**Proteins co-purifying with Flag-tagged full-length Taf2 from Saccharomyces cerevisiae**

Taf2 is a subunit of the general transcription factor TFIID, and its C-terminal region carries the binding sites for Taf14, a YEATS-domain protein shared by several transcription and chromatin-remodeling complexes. Full-length Taf2 with a C-terminal Flag tag was immunoprecipitated from extracts of exponentially growing yeast with anti-FLAG beads, and co-purifying proteins were identified by label-free mass spectrometry. A strain expressing no tagged protein was processed in parallel as the background control.

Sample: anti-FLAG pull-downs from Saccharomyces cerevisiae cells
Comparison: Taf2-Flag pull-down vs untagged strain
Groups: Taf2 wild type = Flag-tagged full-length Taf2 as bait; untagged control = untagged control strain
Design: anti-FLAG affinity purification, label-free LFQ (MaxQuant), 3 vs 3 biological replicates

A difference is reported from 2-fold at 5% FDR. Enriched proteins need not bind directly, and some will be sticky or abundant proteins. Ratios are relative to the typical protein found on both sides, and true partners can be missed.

Of 774 proteins compared, 79 were enriched.

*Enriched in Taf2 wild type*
TAF2 (Transcription initiation factor TFIID subunit 2): 3200×, 3/3 agree; TAF8 (Transcription initiation factor TFIID subunit 8): 1900×, 3/3 agree; TAF12 (SAGA complex/transcription factor TFIID complex subunit TAF12): 1800×, 3/3 agree; TAF1 (Transcription initiation factor TFIID subunit 1): 1600×, 3/3 agree; TAF5 (SAGA complex/transcription factor TFIID complex subunit TAF5): 1100×, 3/3 agree; TAF6 (SAGA complex/transcription factor TFIID complex subunit TAF6): 950×, 3/3 agree; MCM6 (DNA replication licensing factor MCM6): 12×, 3/3 agree; SUI2 (Eukaryotic translation initiation factor 2 subunit alpha): 11×, 2/2 agree; STH1 (Nuclear protein STH1/NPS1): 9.4×, 3/3 agree; SDS24 (Protein SDS24): 9.2×, 2/2 agree; AHA1 (Hsp90 co-chaperone AHA1): 7.2×, 3/3 agree; SUP35 (Eukaryotic peptide chain release factor GTP-binding subunit): 7×, 3/3 agree; NEW1 ([NU+] prion formation protein 1): 6.9×, 3/3 agree; RSC8 (Chromatin structure-remodeling complex protein RSC8): 6.7×, 3/3 agree; INO80 (Chromatin-remodeling ATPase INO80): 5.5×, 3/3 agree; IDH2 (Isocitrate dehydrogenase [NAD] subunit 2, mitochondrial): 5.4×, 3/3 agree; SEC27 (Coatomer subunit beta'): 4.9×, 3/3 agree; ISW1 (ISWI chromatin-remodeling complex ATPase ISW1): 4.8×, 3/3 agree; LYS12 (Homoisocitrate dehydrogenase, mitochondrial): 4.8×, 3/3 agree.
EDC3 (Enhancer of mRNA-decapping protein 3): 4.7×, 3/3 agree; SCP160 (Protein SCP160): 4.3×, 3/3 agree; ARP7 (Actin-related protein 7): 4.1×, 3/3 agree; NOG1 (Nucleolar GTP-binding protein 1): 4×, 3/3 agree; CSR1 (Phosphatidylinositol transfer protein CSR1): 3.9×, 3/3 agree; GCN20 (Protein GCN20): 3.9×, 3/3 agree; MAK21 (Ribosome biogenesis protein MAK21): 3.8×, 3/3 agree; RPS20 (Small ribosomal subunit protein uS10): 3.7×, 3/3 agree; NIP1 (Eukaryotic translation initiation factor 3 subunit C): 3.6×, 3/3 agree; DED1 (ATP-dependent RNA helicase DED1): 3.4×, 3/3 agree; SLA2 (Protein SLA2): 3.4×, 3/3 agree; SUP45 (Eukaryotic peptide chain release factor subunit 1): 3.4×, 3/3 agree; GCD1 (Translation initiation factor eIF2B subunit gamma): 3.4×, 3/3 agree; RVB1 (RuvB-like protein 1): 3.2×, 3/3 agree; SRP68 (Signal recognition particle subunit SRP68): 3.2×, 3/3 agree; NUG1 (Nuclear GTP-binding protein NUG1): 3.2×, 3/3 agree; MET10 (Sulfite reductase [NADPH] flavoprotein component): 3.2×, 2/2 agree; RPL3 (Large ribosomal subunit protein uL3): 3.2×, 3/3 agree; PAT1 (Deadenylation-dependent mRNA-decapping factor PAT1): 3.1×, 3/3 agree.
RVB2 (RuvB-like protein 2): 3.1×, 3/3 agree; EMW1 (Essential for maintenance of the cell wall protein 1): 3×, 3/3 agree; RSC4 (Chromatin structure-remodeling complex subunit RSC4): 3×, 3/3 agree; SMC1 (Structural maintenance of chromosomes protein 1): 2.9×, 3/3 agree; PHO81 (Phosphate system positive regulatory protein PHO81): 2.9×, 3/3 agree; NOC2 (Nucleolar complex protein 2): 2.9×, 3/3 agree; SMC3 (Structural maintenance of chromosomes protein 3): 2.8×, 3/3 agree; SDA1 (Protein SDA1): 2.8×, 3/3 agree; HSP82 (ATP-dependent molecular chaperone HSP82): 2.8×, 3/3 agree; MDJ1 (DnaJ homolog 1, mitochondrial): 2.7×, 3/3 agree; TIF34 (Eukaryotic translation initiation factor 3 subunit I): 2.6×, 3/3 agree; RPG1 (Eukaryotic translation initiation factor 3 subunit A): 2.6×, 3/3 agree; YPD1 (Phosphorelay intermediate protein YPD1): 2.5×, 3/3 agree; IDH1 (Isocitrate dehydrogenase [NAD] subunit 1, mitochondrial): 2.5×, 3/3 agree; SYP1 (Suppressor of yeast profilin deletion): 2.5×, 3/3 agree; MPM1 (Mitochondrial peculiar membrane protein 1): 2.5×, 3/3 agree; NPL6 (Chromatin structure-remodeling complex subunit RSC7): 2.4×, 3/3 agree; COP1 (Coatomer subunit alpha): 2.4×, 3/3 agree; TIF35 (Eukaryotic translation initiation factor 3 subunit G): 2.4×, 3/3 agree.
TRX2 (Thioredoxin-2): 2.3×, 3/3 agree; HOG1 (Mitogen-activated protein kinase HOG1): 2.3×, 3/3 agree; TUB1 (Tubulin alpha-1 chain): 2.3×, 3/3 agree; RSC58 (Chromatin structure-remodeling complex protein RSC58): 2.2×, 3/3 agree; SUB2 (ATP-dependent RNA helicase SUB2): 2.2×, 3/3 agree; ARP9 (Actin-like protein ARP9): 2.2×, 3/3 agree; URA2 (Multifunctional protein URA2): 2.2×, 3/3 agree; PRT1 (Eukaryotic translation initiation factor 3 subunit B): 2.1×, 3/3 agree; DNM1 (Dynamin-related protein DNM1): 2.1×, 3/3 agree; IML2 (Inclusion body clearance protein IML2): 2.1×, 3/3 agree; NAP1 (Nucleosome assembly protein): 2×, 3/3 agree; RNA1 (Ran GTPase-activating protein 1): 2×, 3/3 agree; TUB3 (Tubulin alpha-3 chain): 2×, 3/3 agree.

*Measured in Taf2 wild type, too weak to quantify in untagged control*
TAF14 (Transcription initiation factor TFIID subunit 14): 3/3 replicates; TAF9 (SAGA complex/transcription factor TFIID complex subunit TAF9): 3/3 replicates; TAF3 (Transcription initiation factor TFIID subunit 3): 3/3 replicates; CDC24 (Cell division control protein 24): 3/3 replicates; TOP2 (DNA topoisomerase 2): 3/3 replicates; PRP5 (Pre-mRNA-processing ATP-dependent RNA helicase PRP5): 3/3 replicates; KAP104 (Importin subunit beta-2): 3/3 replicates; MET17 (Homocysteine/cysteine synthase): 3/3 replicates; SSZ1 (Ribosome-associated complex subunit SSZ1): 3/3 replicates.

The strongest enrichments are TFIID subunits: Taf2 itself with Taf1, Taf5, Taf6, Taf8 and Taf12, while Taf3, Taf9 and Taf14 were not detected in the untagged control. The fold changes for these subunits are very large because they are barely detected in the control purifications. Smaller enrichments include subunits of the RSC and INO80 chromatin-remodeling complexes, which are known to contain Taf14, along with translation factors, some of which may be nonspecific background.